DNMT1, DNA (cytosine-5)-methyltransferase 1, Bos taurus

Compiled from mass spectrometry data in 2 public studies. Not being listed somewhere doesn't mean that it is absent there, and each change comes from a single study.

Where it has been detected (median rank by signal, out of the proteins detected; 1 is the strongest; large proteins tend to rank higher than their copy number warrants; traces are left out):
MDBK cells (Bos taurus with Caprine alphaherpesvirus 1) | no. 550 of 3100 (1 study)
MDBK cells | no. 570 of 3100 (1 study)
myoblasts | no. 2200 of 4800 (1 study)

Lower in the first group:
conventional differentiation medium vs undifferentiated myoblasts in myoblast medium, in primary bovine myoblast lines derived from skeletal muscle and expanded in culture: 2.5× (n=2)